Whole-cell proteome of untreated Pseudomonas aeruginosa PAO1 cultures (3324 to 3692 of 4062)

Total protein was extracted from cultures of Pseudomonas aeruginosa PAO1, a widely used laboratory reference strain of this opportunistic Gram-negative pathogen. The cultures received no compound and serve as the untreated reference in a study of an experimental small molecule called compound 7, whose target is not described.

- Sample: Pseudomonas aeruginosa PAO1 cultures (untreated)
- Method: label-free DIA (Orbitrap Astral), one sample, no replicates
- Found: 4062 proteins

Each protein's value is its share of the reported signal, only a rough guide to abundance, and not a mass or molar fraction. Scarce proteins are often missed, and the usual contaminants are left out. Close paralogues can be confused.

Transmembrane protein (PA1676) [Q9I349]: 16 ppm; Probable aromatic amino acid transporter (PA3766) [Q9HXM9]: 16 ppm; Alginate lyase 2 domain-containing protein (PA1784) [Q9I2V8]: 16 ppm; Probable transcriptional regulator (PA1884) [Q9I2L3]: 16 ppm; Probable transcriptional regulator (PA5029) [Q9HUE0]: 16 ppm; Probable transcriptional regulator (PA4021) [Q9HX06]: 16 ppm; Thioredoxin reductase (trxB2) [Q9I592]: 16 ppm; Probable transcriptional regulator (PA5218) [Q9HTX2]: 16 ppm; CoA transferase (PA0882) [Q9I563]: 16 ppm; PepSY domain-containing protein (PA0801) [Q9I5D7]: 16 ppm; Siroheme decarboxylase NirH subunit (nirH) [P95415]: 16 ppm; VOC domain-containing protein (PA0803) [Q9I5D5]: 16 ppm; Probable transcriptional regulator (PA1413) [Q9I3T1]: 16 ppm; Probable transcriptional regulator (PA4165) [Q9HWL6]: 16 ppm; Nbe04g07460.1: 16 ppm; Probable transcriptional regulator (PA1570) [Q9I3E7]: 16 ppm; 7-carboxy-7-deazaguanine synthase (queE) [Q9I4Z3]: 16 ppm; Two-component sensor PprA (pprA) [Q9HWA7]: 16 ppm; YbjN domain-containing protein (PA0698) [Q9I5M8]: 16 ppm; Nbe06g12830.1: 16 ppm; Protocatechuate 3,4-dioxygenase, beta subunit (pcaH) [Q9I6X9]: 16 ppm; DNA recombination protein RmuC homolog (rmuC) [Q9I4U3]: 16 ppm; PapC-like C-terminal domain-containing protein (PA4652) [Q9HVE0]: 16 ppm; Transcriptional activator protein LasR (lasR) [P25084]: 16 ppm; N-Acetyl-D-Glucosamine phosphotransferase system transporter (PA3761) [Q9HXN4]: 16 ppm.
Probable transcriptional regulator (PA3594) [Q9HY32]: 16 ppm; Probable cytochrome c oxidase subunit 3 (coIII) [Q9I724]: 16 ppm; DUF1631 domain-containing protein (PA4523) [Q9HVQ1]: 16 ppm; (p)ppApp synthetase toxin Tas1 (tas1) [A0A0H2ZJS4]: 16 ppm; Probable transcriptional regulator (PA2704) [Q9I0D8]: 16 ppm; Enoyl-CoA hydratase EchA19 (PA1240) [Q9I498]: 16 ppm; TPM domain-containing protein (PA1451) [Q9I3Q0]: 16 ppm; Probable transcriptional regulator (PA2497) [Q9I0Y5]: 16 ppm; Glycosyltransferase subfamily 4-like N-terminal domain-containing protein (PA4311) [Q9HW90]: 16 ppm; 2Fe-2S ferredoxin-type domain-containing protein (PA4620) [Q9HVH1]: 16 ppm; Glyoxalase/fosfomycin resistance/dioxygenase domain-containing protein (PA1353) [Q9I3Z1]: 16 ppm; Heme uptake outer membrane receptor HasR (hasR) [Q9HYJ7]: 16 ppm; Natural product biosynthesis protein (PA3784) [Q9HXL1]: 16 ppm; Probable transcriptional regulator (PA1603) [Q9I3B8]: 16 ppm; tRNA-dihydrouridine(20/20a) synthase (dusA) [Q9I048]: 16 ppm; Probable transcriptional regulator (PA1961) [Q9I2E3]: 16 ppm; Thioesterase domain-containing protein (PA1594) [Q9I3C7]: 16 ppm; Nbe17g24200.1: 16 ppm; Probable transcriptional regulator (PA2206) [Q9I1R1]: 16 ppm; Methyltransferase type 11 domain-containing protein (PA1814) [Q9I2T0]: 15 ppm; Methyltransferase domain-containing protein (PA4803) [Q9HV06]: 15 ppm; Probable transcriptional regulator (PA5525) [Q9HT48]: 15 ppm; Probable binding protein component of ABC transporter (PA0323) [Q9I6G8]: 15 ppm; Probable transcriptional regulator (PA4989) [Q9HUH6]: 15 ppm; Bcr/CflA family efflux transporter (PA4136) [Q9HWP5]: 15 ppm.
5-carboxymethyl-2-hydroxymuconate isomerase (hpcD) [Q9HWQ6]: 15 ppm; Periplasmic beta-glucosidase (bglX) [Q9I311]: 15 ppm; Aminoglycoside 3'-phosphotransferase (aph) [Q9HWR2]: 15 ppm; O6-methylguanine-DNA methyltransferase (ada) [Q9I1Z7]: 15 ppm; Exoenzyme T (exoT) [Q9I788]: 15 ppm; Type VI secretion system baseplate subunit TssG (PA0089) [Q9I743]: 15 ppm; Probable transcriptional regulator (PA5382) [Q9HTI2]: 15 ppm; Regulator of ribonuclease activity B domain-containing protein (PA1728) [Q9I309]: 15 ppm; Gluconate dehydrogenase (PA2265) [Q9I1K8]: 15 ppm; tRNA(Ile)-lysidine synthase (tilS) [Q9HXZ3]: 15 ppm; Anthranilate dioxygenase reductase (antC) [Q9I0W8]: 15 ppm; Protein MgtC (PA4635) [Q9HVF6]: 15 ppm; Nbe06g39090.1: 15 ppm; Uncharacterized protein (PA2668) [Q9I0H0]: 15 ppm; Endolytic peptidoglycan transglycosylase RlpA (rlpA) [Q9X6V6]: 15 ppm; Type II secretion system protein M (xcpZ) [P25061]: 15 ppm; Undecaprenyl phosphate-alpha-4-amino-4-deoxy-L-arabinose arabinosyl transferase (arnT) [Q9HY61]: 15 ppm; Nbe05g00010.1: 15 ppm; Geranyl-CoA carboxylase, beta-subunit (atuC) [Q9HZV9]: 15 ppm; DUF7931 domain-containing protein (PA2632) [Q9I0K6]: 15 ppm; acetyl-CoA C-acyltransferase (PA3454) [Q9HYF2]: 15 ppm; Type 3 secretion system secretin (pscC) [Q9I319]: 15 ppm; Probable transcriptional regulator (PA2758) [Q9I085]: 15 ppm; Phosphonoacetaldehyde hydrolase (phnX) [Q9I433]: 15 ppm; Cyanate hydratase (cynS) [Q9I263]: 15 ppm.
Probable pyruvate carboxylase (PA1400) [Q9I3U4]: 15 ppm; Probable GABA permease (bauD) [Q9I703]: 15 ppm; Probable transcriptional regulator (PA3711) [Q9HXT0]: 15 ppm; Probable transcriptional regulator (PA1850) [Q9I2P5]: 15 ppm; Probable transcriptional regulator (PA2834) [Q9I009]: 15 ppm; Formimidoylglutamase (PA3175) [Q9HZ59]: 15 ppm; Probable permease of ABC transporter (PA3888) [Q9HXC5]: 15 ppm; Probable transcriptional regulator (PA5324) [Q9HTN1]: 15 ppm; ChoE (choE) [Q9HUP2]: 15 ppm; Sulfatase-modifying factor enzyme-like domain-containing protein (PA0071) [Q9I761]: 14 ppm; DUF2934 domain-containing protein (PA2161) [Q9I1V4]: 14 ppm; Probable sulfate transporter (PA1647) [Q9I378]: 14 ppm; Chromosome partitioning protein ParA (PA3091) [Q9HZB7]: 14 ppm; tRNA uridine 5-carboxymethylaminomethyl modification enzyme MnmG (mnmG) [Q9HT09]: 14 ppm; D-rhamnosyltransferase WbpZ (wbpZ) [Q9HTC0]: 14 ppm; N-acetyltransferase domain-containing protein (PA1062) [Q9I4R2]: 14 ppm; DUF4124 domain-containing protein (PA4325) [Q9HW76]: 14 ppm; ArsR protein (arsR) [Q9I1J7]: 14 ppm; ABC transporter substrate-binding protein (PA1612) [Q9I3B0]: 14 ppm; Helix-hairpin-helix DNA-binding motif class 1 domain-containing protein (PA3140) [Q9HZ87]: 14 ppm; Adenine DNA glycosylase (mutY) [Q9HU37]: 14 ppm; Chloramphenicol acetyltransferase (PA3853) [Q9HXF3]: 14 ppm; ADP-L-glycero-D-manno-heptose-6-epimerase (hldD) [Q9HYQ8]: 14 ppm; histidine kinase (PA0757) [Q9I5H2]: 14 ppm; Probable helicase (PA0799) [Q9I5D9]: 14 ppm.
Probable ring-cleaving dioxygenase (PA3389) [Q9HYL4]: 14 ppm; DUF2914 domain-containing protein (PA5477) [Q9HT93]: 14 ppm; Nbe15g00890.1: 14 ppm; Probable transcriptional regulator (PA1627) [Q9I395]: 14 ppm; Probable transcriptional regulator (PA0708) [Q9I5M0]: 14 ppm; Transport permease protein (wzm) [Q9HTB8]: 14 ppm; DUF502 domain-containing protein (PA5151) [Q9HU33]: 14 ppm; Probable hydrolase (PA2698) [Q9I0E4]: 14 ppm; FAD/NAD(P)-binding domain-containing protein (PA1488) [Q9I3M4]: 14 ppm; Flagellar biosynthetic protein FlhB (flhB) [Q9I3Q2]: 14 ppm; Uncharacterized protein (PA3069) [Q9HZD9]: 14 ppm; Probable aldehyde dehydrogenase (PA4073) [Q9HWV5]: 14 ppm; Probable transcriptional regulator (PA1109) [Q9I4M6]: 14 ppm; Pyrrole-2-carboxylic acid decarboxylase (hudA) [Q9I6N5]: 14 ppm; Flagellar biosynthetic protein FlhB (PA1473) [Q9I3N9]: 14 ppm; Protein kinase domain-containing protein (PA2502) [Q9I0Y0]: 14 ppm; Probable transcriptional regulator (PA2047) [Q9I268]: 14 ppm; Alginate biosynthesis protein AlgZ/FimS (algZ) [G3XCZ2]: 14 ppm; Cyclic di-GMP phosphodiesterase PA4108 (PA4108) [Q9HWS0]: 14 ppm; Biotin protein ligase C-terminal domain-containing protein (PA1595) [Q9I3C6]: 14 ppm; Probable transcriptional regulator (PA5059) [Q9HUC4]: 14 ppm; Nbe14g14720.1: 14 ppm; Immune protein Tsi4 (tsi4) [Q9I068]: 14 ppm; PhzF family phenazine biosynthesis protein (PA1367) [Q9I3X7]: 14 ppm; Exonuclease domain-containing protein (PA1575) [Q9I3E2]: 14 ppm.
histidine kinase (PA1158) [Q9I4H9]: 14 ppm; Probable two-component response regulator (PA2479) [Q9I103]: 14 ppm; Probable deaminase (PA2499) [Q9I0Y3]: 14 ppm; PoxA (poxA) [Q6PLK7]: 14 ppm; Probable hydrolase (PA5177) [Q9HU12]: 14 ppm; Probable FAD-dependent glycerol-3-phosphate dehydrogenase (PA3025) [Q9HZI1]: 14 ppm; Probable aminotransferase (PA0221) [Q9I6R7]: 14 ppm; Two-component response regulator (irlR) [Q9HUS8]: 14 ppm; Muconate cycloisomerase I (catB) [Q9I0X3]: 14 ppm; ABC transporter permease (PA4065) [Q9HWW3]: 14 ppm; Circularly permuted ATP-grasp type 2 domain-containing protein (PA1730) [Q9I307]: 14 ppm; Response regulator (PA0267) [Q9I6M3]: 14 ppm; Solute-binding protein family 3/N-terminal domain-containing protein (PA3261) [Q9HYX9]: 14 ppm; Ribbon-helix-helix domain-containing protein (PA4335) [Q9HW66]: 14 ppm; Regulatory protein RecX (recX) [P37860]: 14 ppm; Probable Resistance-Nodulation-Cell Division (RND) efflux transporter (PA2526) [Q9I0V7]: 14 ppm; histidine kinase (parS) [Q9I2U4]: 14 ppm; Probable transcriptional regulator (PA5431) [Q9HTD5]: 14 ppm; Probable transcriptional regulator (PA0791) [Q9I5E7]: 14 ppm; Nbe01g24460.1: 14 ppm; 2,3-butanediol dehydrogenase (PA4153) [Q9HWM8]: 14 ppm; Functional amyloid transporter FapF (fapF) [Q9I2F3]: 14 ppm; PelE (pelE) [Q9HZE8]: 14 ppm; Uncharacterized protein (PA3986) [Q9HX34]: 13 ppm; Sensor domain-containing diguanylate cyclase (PA0338) [Q9I6F5]: 13 ppm.
Transcriptional activator protein PfeR (pfeR) [Q04803]: 13 ppm; Tyrosine recombinase XerC (xerC) [Q51566]: 13 ppm; Phospho-N-acetylmuramoyl-pentapeptide-transferase (mraY) [Q9HVZ8]: 13 ppm; Probable transcriptional regulator (PA2359) [Q9I1C0]: 13 ppm; PelF (pelF) [Q9HZE9]: 13 ppm; Transcriptional regulator AcoR (acoR) [Q9HWN4]: 13 ppm; Mechanosensitive ion channel family protein (PA5121) [Q9HU63]: 13 ppm; DUF403 domain-containing protein (PA1731) [Q9I306]: 13 ppm; Methyltransferase domain-containing protein (PA1921) [Q9I2I3]: 13 ppm; Probable short-chain dehydrogenase (PA3511) [Q9HY98]: 13 ppm; Acetyltransferase PA2578 (PA2578) [Q9I0Q8]: 13 ppm; Rhodanese domain-containing protein (PA1209) [Q9I4C9]: 13 ppm; Ribosomal protein S3AE (PA4111) [Q9HWR9]: 13 ppm; Uncharacterized protein PA2026 (PA2026) [P39879]: 13 ppm; LysM domain-containing protein (PA4924) [Q9HUP0]: 13 ppm; Probable transcriptional regulator (PA5293) [Q9HTR1]: 13 ppm; Metallo-beta-lactamase domain-containing protein (PA4200) [Q9HWI1]: 13 ppm; Probable decarboxylase (PA3506) [Q9HYA3]: 13 ppm; CheW-like domain-containing protein (wspB) [Q9HXT4]: 13 ppm; Uncharacterized protein (PA2829) [Q9I014]: 13 ppm; Aromatic amino acid transport protein AroP1 (aroP1) [Q9HZK5]: 13 ppm; FAD/NAD(P)-binding domain-containing protein (PA2691) [Q9I0F1]: 13 ppm; Fe/B12 periplasmic-binding domain-containing protein (PA2913) [Q9HZT4]: 13 ppm; DUF4442 domain-containing protein (PA5222) [Q9HTW8]: 13 ppm; Probable acyl-CoA lyase beta chain (PA0883) [Q9I562]: 13 ppm.
Divergent polysaccharide deacetylase family protein (PA5135) [Q9HU49]: 13 ppm; Putative 4-hydroxythreonine-4-phosphate dehydrogenase 2 (PA2212) [Q9I1Q5]: 13 ppm; Cis-aconitate porin OpdH (opdH) [Q9I5H4]: 13 ppm; Damage-inducible protein DinB (PA2496) [Q9I0Y6]: 13 ppm; Secreted protein (PA3414) [Q9HYJ1]: 13 ppm; Periplasmic trehalase (treA) [Q9I165]: 13 ppm; Probable transcriptional regulator (PA2276) [Q9I1J8]: 13 ppm; ABM domain-containing protein (PA2048) [Q9I267]: 13 ppm; Ammonium transporter (amtB) [Q9HTR7]: 13 ppm; MmsAB operon regulatory protein (mmsR) [P28809]: 13 ppm; Uncharacterized protein (PA3515) [Q9HY94]: 13 ppm; UPF0157 protein PA4798 (PA4798) [Q9HV11]: 13 ppm; OspR (ospR) [Q9I018]: 12 ppm; Zinc import ATP-binding protein ZnuC (znuC) [Q9HT73]: 12 ppm; FAD dependent oxidoreductase domain-containing protein (PA1267) [Q9I477]: 12 ppm; Probable transcriptional regulator (PA2848) [Q9HZZ5]: 12 ppm; Coenzyme PQQ synthesis protein F (pqqF) [Q9I2D2]: 12 ppm; Acyl carrier protein 2 (acpP2) [O52658]: 12 ppm; Glutathione S-transferase (PA1466) [Q9I3P6]: 12 ppm; Flagellar hook-associated protein 1 (flgK) [Q9I4P3]: 12 ppm; NAD-dependent protein deacylase 1 (cobB1) [Q9I4L0]: 12 ppm; Alkaline protease secretion ATP-binding protein AprD (aprD) [Q03024]: 12 ppm; Uncharacterized protein (PA3662) [Q9HXX7]: 12 ppm; Flagellar biosynthesis protein FlhA (flhA) [Q9I3P9]: 12 ppm; Probable transporter (PA2653) [Q9I0I5]: 12 ppm.
Probable cytochrome c (PA4571) [Q9HVL3]: 12 ppm; HTH-type transcriptional activator AmpR (ampR) [P24734]: 12 ppm; Uncharacterized protein (PA0585) [Q9I5V2]: 12 ppm; N-acetyltransferase domain-containing protein (PA1428) [Q9I3R6]: 12 ppm; Fumarylacetoacetase-like C-terminal domain-containing protein (PA4122) [Q9HWQ9]: 12 ppm; Probable transcriptional regulator (PA0477) [Q9I641]: 12 ppm; 3-(3-hydroxydecanoyloxy)decanoate synthase (rhlA) [Q51559]: 12 ppm; C4-dicarboxylate transport sensor protein DctB (mifS) [Q9HT61]: 12 ppm; DUF4347 domain-containing protein (PA0256) [Q9I6N3]: 12 ppm; Probable transcriptional regulator (PA0528) [Q9I608]: 12 ppm; Probable glycosyl hydrolase (PA2162) [Q9I1V3]: 12 ppm; DUF2195 family protein (PA1149) [Q9I4I6]: 12 ppm; Four-helix bundle copper-binding protein (PA2107) [Q9I208]: 12 ppm; N-methyl-d-aspartate receptor nmdar2c subunit (PA1495) [Q9I3L7]: 12 ppm; Ribbon-helix-helix protein CopG domain-containing protein (PA0125) [Q9I707]: 12 ppm; NadR/Ttd14 AAA domain-containing protein (PA1957) [Q9I2E7]: 12 ppm; Nbe19g01380.1: 12 ppm; Probable transporter (PA5510) [Q9HT63]: 12 ppm; Probable HIT family protein (PA1306) [Q9I438]: 12 ppm; diguanylate cyclase (PA2870) [Q9HZX6]: 12 ppm; CzcB-like barrel-sandwich hybrid domain-containing protein (PA4591) [Q9HVJ5]: 12 ppm; Uncharacterized protein (PA1531) [Q9I3I2]: 12 ppm; Probable transcriptional regulator (PA2879) [Q9HZW8]: 12 ppm; DUF411 domain-containing protein (PA4714) [Q9HV84]: 12 ppm; Calcineurin-like phosphoesterase domain-containing protein (PA0544) [Q9I5Z2]: 12 ppm.
Immune protein Tsi1 (tsi1) [Q9I2Q0]: 12 ppm; DUF1850 domain-containing protein (PA5543) [Q9HT31]: 12 ppm; Ferric enterobactin receptor (pfeA) [Q05098]: 12 ppm; Nbe05g17160.1: 12 ppm; TIGR02270 family protein (PA0101) [Q9I731]: 12 ppm; Uncharacterized protein (PA2723) [Q9I0B9]: 12 ppm; TerC family protein (PA2549) [Q9I0T5]: 12 ppm; DUF1028 domain-containing protein (PA5391) [Q9HTH3]: 12 ppm; Pyocin-S2 (pys2) [Q06584]: 11 ppm; Probable amidase (PA4342) [Q9HW59]: 11 ppm; Uncharacterized protein (PA4927) [Q9HUN7]: 11 ppm; Uncharacterized protein (PA2441) [Q9I141]: 11 ppm; Rhamnosyltransferase 2 (rhlC) [Q9I4K5]: 11 ppm; AEC family transporter (PA5466) [Q9HTA4]: 11 ppm; Probable oxidoreductase (PA0364) [Q9I6D0]: 11 ppm; Sodium/glutamate symporter (gltS) [Q9HZ58]: 11 ppm; SagB/ThcOx family dehydrogenase (PA3943) [Q9HX73]: 11 ppm; Cytokinin riboside 5'-monophosphate phosphoribohydrolase (PA4923) [P48636]: 11 ppm; Probable transcriptional regulator (PA5085) [Q9HU98]: 11 ppm; ABC transporter substrate-binding protein (PA4985) [Q9HUI0]: 11 ppm; CENP-V/GFA domain-containing protein (PA2722) [Q9I0C0]: 11 ppm; Uncharacterized protein (PA5273) [Q9HTS7]: 11 ppm; Probable peptidoglycan glycosyltransferase FtsW (ftsW) [Q9HW00]: 11 ppm; Uncharacterized protein (PA3564) [Q9HY53]: 11 ppm; VOC domain-containing protein (PA4518) [Q9HVQ4]: 11 ppm.
Nbe02g03220.1: 11 ppm; Probable transcriptional regulator (PA1738) [Q9I2Z9]: 11 ppm; Nudix hydrolase domain-containing protein (PA3755) [Q9HXP0]: 11 ppm; Probable permease of ABC transporter (PA3671) [Q9HXW9]: 11 ppm; Probable peptidic bond hydrolase (PA5390) [Q9HTH4]: 11 ppm; Probable transcriptional regulator (PA0491) [Q9I627]: 11 ppm; Nbe04g04240.1: 11 ppm; Probable oxidoreductase (PA2317) [Q9I1F8]: 11 ppm; DUF2169 domain-containing protein (PA0097) [Q9I735]: 11 ppm; Aminotransferase class V domain-containing protein (PA0813) [Q9I5C6]: 11 ppm; Probable short-chain dehydrogenase (PA4148) [Q9HWN3]: 11 ppm; Probable hydrolase (PA2922) [Q9HZS5]: 11 ppm; XdhC family protein (PA4618) [Q9HVH3]: 11 ppm; Type VI secretion system baseplate subunit TssF (PA2369) [Q9I1B0]: 11 ppm; Probable thiol:disulfide interchange protein (PA2477) [Q9I105]: 11 ppm; Uncharacterized protein PA1545 (PA1545) [Q04628]: 11 ppm; PucR family transcriptional regulator (PA1915) [Q9I2I9]: 11 ppm; Probable amino acid permease (PA2203) [Q9I1R4]: 11 ppm; Nbe02g29040.1: 11 ppm; DUF3509 domain-containing protein (PA0805) [Q9I5D3]: 11 ppm; Probable transcriptional regulator (PA5189) [Q9HU00]: 11 ppm; DUF599 family protein (PA1591) [Q9I3D0]: 11 ppm; PepSY domain-containing protein (PA0435) [Q9I682]: 11 ppm; Probable nuclease (PA3232) [Q9HZ08]: 11 ppm; Peptidase M48, Ste24p (PA2285) [Q9I1J0]: 11 ppm.
Type VI secretion system component TssE1 (tssE1) [Q9I745]: 11 ppm; asparagine synthase (glutamine-hydrolyzing) (PA2084) [Q9I231]: 10 ppm; Probable transcriptional regulator (PA3830) [Q9HXH2]: 10 ppm; TIGR02281 family clan AA aspartic protease (PA4048) [Q9HWY0]: 10 ppm; VOC domain-containing protein (PA1672) [Q9I353]: 10 ppm; Flagellar L-ring protein (flgH) [Q9I4P6]: 10 ppm; Probable transcriptional regulator (PA3027) [Q9HZH9]: 10 ppm; Transglutaminase-like cysteine peptidase (PA1434) [Q9I3R3]: 10 ppm; Non-homologous end joining protein Ku (ku) [Q9I1W5]: 10 ppm; DUF481 domain-containing protein (PA4391) [Q9HW13]: 10 ppm; FAD/NAD(P)-binding oxidoreductase (PA1489) [Q9I3M3]: 10 ppm; Probable oxidoreductase (PA1266) [Q9I478]: 10 ppm; Flagellar hook-length control protein-like C-terminal domain-containing protein (PA1474) [Q9I3N8]: 10 ppm; Probable transcriptional regulator (PA0784) [Q9I5F4]: 10 ppm; RHS repeat protein (PA2457) [Q9I125]: 10 ppm; Probable acyl-CoA dehydrogenase (PA1187) [Q9I4F1]: 10 ppm; Glycosyltransferase WbpY (wbpY) [Q9HTB9]: 10 ppm; N-acetyltransferase domain-containing protein (PA5433) [Q9HTD3]: 10 ppm; Probable sodium:solute symport protein (PA1418) [Q9I3S6]: 10 ppm; DUF1937 domain-containing protein (PA1492) [Q9I3M0]: 10 ppm; Gluconate 2-dehydrogenase subunit 3 family protein (PA2264) [Q9I1K9]: 10 ppm; UPF0158 protein PA5073 (PA5073) [Q9HUB0]: 10 ppm; Putrescine/cadaverine-binding protein (potD) [Q9HY16]: 10 ppm; DUF924 domain-containing protein (PA5109) [Q9HU74]: 10 ppm; 2-ketogluconate transporter (kguT) [G3XCM3]: 9.9 ppm.
Biofilm dispersion protein BdlA (bdlA) [Q9I3S1]: 9.9 ppm; Ribose 1,5-bisphosphate phosphokinase PhnN (phnN) [Q9HYM8]: 9.9 ppm; 4-carboxymuconolactone decarboxylase (pcaC) [Q9I6Q6]: 9.8 ppm; Probable transcriptional regulator (PA5437) [Q9HTC9]: 9.8 ppm; Probable major facilitator superfamily (MFS) transporter (PA0246) [Q9I6P2]: 9.8 ppm; Probable transcriptional regulator (PA3630) [Q9HY00]: 9.8 ppm; Single-stranded-DNA-specific exonuclease RecJ (recJ) [Q9HXR7]: 9.8 ppm; Nbe05g22040.1: 9.8 ppm; Probable short-chain dehydrogenase (PA1649) [Q9I376]: 9.7 ppm; Peptidoglycan glycosyltransferase MrdB (rodA) [G3XD88]: 9.7 ppm; DUF1853 family protein (PA3089) [Q9HZB9]: 9.7 ppm; HTH-type transcriptional repressor AllR (PA3174) [Q9HZ60]: 9.7 ppm; Putative quercetin 2,3-dioxygenase PA2418 (PA2418) [Q9I163]: 9.7 ppm; Epoxyqueuosine reductase (queG) [Q9HUL4]: 9.7 ppm; EstX (estX) [Q9I2W8]: 9.7 ppm; Amidase (PA4346) [Q9HW55]: 9.7 ppm; DUF899 domain-containing protein (PA1350) [Q9I3Z4]: 9.7 ppm; Probable two-component response regulator (PA3077) [Q9HZD1]: 9.7 ppm; Response regulator protein FleR (fleR) [Q9I4N3]: 9.6 ppm; DUF3299 domain-containing protein (PA4066) [Q9HWW2]: 9.6 ppm; Probable transcriptional regulator (PA2591) [Q9I0P6]: 9.6 ppm; Ferredoxin-type protein NapF (napF) [Q9I4G1]: 9.6 ppm; Probable transcriptional regulator (PA0306) [Q9I6I5]: 9.6 ppm; Peptidase M23 (PA5363) [Q9HTJ7]: 9.5 ppm; Probable oxidoreductase (PA1028) [Q9I4U6]: 9.5 ppm.
Nbe04g25400.1: 9.5 ppm; Probable transcriptional regulator (PA0877) [Q9I568]: 9.5 ppm; FMN-dependent NAD(P)H:quinone oxidoreductase 1 (azoR1) [Q9I5F3]: 9.4 ppm; Aminoglycoside phosphotransferase domain-containing protein (PA1227) [Q9I4B1]: 9.4 ppm; Protein-glutamine gamma-glutamyltransferase (tgpA) [Q9HZX3]: 9.4 ppm; Peptidyl-tRNA hydrolase ArfB (PA0868) [Q9I573]: 9.3 ppm; M42 family peptidase (PA2172) [Q9I1U3]: 9.3 ppm; HTH hxlR-type domain-containing protein (PA1374) [Q9I3X0]: 9.3 ppm; Nbe05g20190.1: 9.3 ppm; Probable permease of ABC transporter (PA3316) [Q9HYS8]: 9.3 ppm; Probable transmembrane sensor (PA1364) [Q9I3Y0]: 9.3 ppm; DUF805 domain-containing protein (PA0563) [Q9I5X3]: 9.2 ppm; Probable transcriptional regulator (PA4902) [Q9HUR1]: 9.2 ppm; Probable major facilitator superfamily (MFS) transporter (PA1131) [Q9I4K4]: 9.2 ppm; Beta-alanine degradation protein BauB (bauB) [Q9I701]: 9.2 ppm; SUI1 domain-containing protein (PA4840) [Q9HUX0]: 9.2 ppm; Carboxyltransferase domain-containing protein (PA4509) [Q9HVR2]: 9.2 ppm; Ribosomal RNA large subunit methyltransferase F (rlmF) [Q9HXG4]: 9.1 ppm; Fe2OG dioxygenase domain-containing protein (PA0310) [Q9I6I1]: 9.1 ppm; Secreted protein (PA0989) [Q9I4Y0]: 9 ppm; Probable transcriptional regulator (PA5283) [Q9HTS1]: 9 ppm; Probable permease of ABC transporter (PA3315) [Q9HYS9]: 9 ppm; Probable transcriptional regulator (PA5403) [Q9HTG1]: 9 ppm; Nudix hydrolase domain-containing protein (PA3180) [Q9HZ54]: 8.9 ppm; AB hydrolase-1 domain-containing protein (PA0368) [Q9I6C6]: 8.9 ppm.
Lipase chaperone (lifO) [Q01725]: 8.9 ppm; Type II secretion system protein I (xcpV) [Q00516]: 8.9 ppm; DNA polymerase IV (dinB) [Q9I534]: 8.9 ppm; Nbe13g00670.1: 8.8 ppm; protein-glutamate O-methyltransferase (pilK) [Q51346]: 8.8 ppm; Probable helicase (PA1405) [Q9I3T9]: 8.8 ppm; Probable ATP-binding/permease fusion ABC transporter (PA1113) [Q9I4M2]: 8.8 ppm; Probable transcriptional regulator (PA1826) [Q9I2R9]: 8.8 ppm; Nbe09g03870.1: 8.8 ppm; DUF1289 domain-containing protein (PA1788) [Q9I2V4]: 8.8 ppm; Uncharacterized protein (PA0072) [Q9I760]: 8.7 ppm; Probable hydrolase (PA2745) [Q9I098]: 8.7 ppm; Precorrin-8X methylmutase (cobH) [Q9HZU2]: 8.7 ppm; histidine kinase (PA1396) [Q9I3U8]: 8.7 ppm; Dodecin flavoprotein (PA0038) [Q9I794]: 8.7 ppm; Response regulatory domain-containing protein (PA2137) [Q9I1X8]: 8.6 ppm; Probable outer membrane protein (PA1875) [Q9I2M2]: 8.6 ppm; Probable enoyl-CoA hydratase/isomerase (PA4980) [Q9HUI5]: 8.6 ppm; Metal-pseudopaline receptor CntO (cntO) [Q9HUX3]: 8.6 ppm.